## dipeptidyl-peptidase IV (Dpp9) in Rattus norvegicus [M0R781]

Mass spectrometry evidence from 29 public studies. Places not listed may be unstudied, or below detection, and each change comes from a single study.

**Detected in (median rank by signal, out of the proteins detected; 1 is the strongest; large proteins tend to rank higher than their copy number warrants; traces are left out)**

* NR8383 cells  no. 1700 of 6000 (1 study)
* cultured neuronal cells  no. 1800 of 6300 (1 study)
* RCS cells  no. 1400 of 3400 (1 study)
* INS-1E cells  no. 2100 of 6300 (2 studies, 1600 to 2700)
* frontal cortex  no. 2100 of 5800 (2 studies, 1800 to 2400)
* INS-1 cells  no. 2000 of 5000 (1 study)
* R28 cells  no. 2100 of 4200 (1 study)
* heart left ventricle  no. 1800 of 3300 (1 study)
* cardiomyocytes  no. 2500 of 5500 (1 study)
* hippocampus  no. 2900 of 6800 (4 studies, 2500 to 4800)
* PC12 cells  no. 2300 of 3900 (1 study)
* spinal cord  no. 3100 of 6700 (2 studies, 1300 to 5000)
* bone marrow mesenchymal stromal cells  no. 3600 of 7300 (1 study)
* liver  no. 2800 of 4300 (4 studies, 1400 to 3000)
* left ventricle  no. 3100 of 5400 (1 study)
* neurointermediate lobe of pituitary  no. 3600 of 7400 (2 studies, 3100 to 4200)
* prostate  no. 2600 of 3900 (1 study)
* right ventricle  no. 3200 of 5300 (1 study)
* heart  no. 3800 of 6500 (2 studies)
* medial prefrontal cortex  no. 3100 of 4500 (1 study)
* left atrium  no. 3700 of 5600 (1 study)
* right atrium  no. 3800 of 5700 (1 study)
* heart primordium  no. 5000 of 7200 (1 study)

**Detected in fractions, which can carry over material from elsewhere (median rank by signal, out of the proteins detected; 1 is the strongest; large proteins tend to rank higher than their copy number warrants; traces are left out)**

* INS-1E cells, cytoplasm  no. 1300 of 6800 (1 study)
* frontal cortex, synaptosomes  no. 1900 of 6700 (1 study)

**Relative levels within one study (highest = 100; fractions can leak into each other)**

* fractions of INS-1E cells: cytoplasm 100, whole 36, nucleus 5, membranes 3

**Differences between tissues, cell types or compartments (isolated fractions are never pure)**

* Rattus norvegicus INS-1E cells; cytoplasm vs total lysate: 2.1x higher (n=3)
* Rattus norvegicus INS-1E cells; membrane fraction vs total lysate: 13x lower (n=3)
* Rattus norvegicus INS-1E cells; nucleus vs total lysate: 8.6x lower (n=3)